# Danio rerio Tyrosinase-related protein 1a (tyrp1a) [F1QEC9]

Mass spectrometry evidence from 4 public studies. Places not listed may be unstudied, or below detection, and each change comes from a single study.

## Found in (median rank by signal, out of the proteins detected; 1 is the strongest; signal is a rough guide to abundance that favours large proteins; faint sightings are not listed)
- larva — no. 1100 of 6000 (1 study)
- embryo — no. 1600 of 4600 (2 studies, 680 to 2400)
- larval trunk — no. 3300 of 5700 (1 study)